== Sec-independent protein translocase protein TATB, chloroplastic (TATB) in Arabidopsis thaliana [Q9XH75] ==

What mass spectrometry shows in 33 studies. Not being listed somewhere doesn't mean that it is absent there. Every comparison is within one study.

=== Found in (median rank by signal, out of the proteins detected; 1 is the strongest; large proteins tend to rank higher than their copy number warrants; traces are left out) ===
* leaf | no. 970 of 2300 (8 studies, middle half 800 to 1200)
* shoot | no. 1700 of 4400 (3 studies, 1600 to 2600)
* seedling | no. 1600 of 3800 (11 studies, middle half 1200 to 2000)
* leaf epidermis (Arabidopsis thaliana with Fusarium graminearum) | no. 1900 of 3600 (1 study)
* leaf epidermis | no. 2000 of 3700 (1 study)
* whole plant | no. 2600 of 4600 (3 studies, 1200 to 6800)

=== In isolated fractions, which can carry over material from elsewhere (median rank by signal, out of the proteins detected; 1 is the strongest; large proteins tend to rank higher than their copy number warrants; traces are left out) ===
* chloroplasts | no. 210 of 3700 (1 study)
* shoot, thylakoids | no. 240 of 2600 (1 study)
* leaf, thylakoid BN-PAGE band 1 | no. 120 of 460 (1 study)
* leaf, thylakoid membranes | no. 300 of 1100 (3 studies, 230 to 310)

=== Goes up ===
* 24 h white light vs 0 h (etiolated) — whole seedlings of Arabidopsis thaliana Col-0 grown 3 days in the dark — 1.7-fold (n=3)
* 72 h white light vs 0 h (etiolated) — whole seedlings of Arabidopsis thaliana Col-0 grown 3 days in the dark — 2.3-fold (n=3)
* 96 h white light vs 0 h (etiolated) — whole seedlings of Arabidopsis thaliana Col-0 grown 3 days in the dark — 2.3-fold (n=3)

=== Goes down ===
* pNHP2 line vs wild type — leaves of 28-day-old Arabidopsis thaliana plants — 1.6-fold (n=3)
* gnat7 knockout vs wild type — rosette leaves of 7-week-old Arabidopsis thaliana Col-0 plants grown in short days — 1.5-fold (n=4)
* lincomycin vs untreated, in gun1-102 mutant — 6-day-old Arabidopsis thaliana gun1-102 mutant seedlings — quantified only in gun1 control (n=3)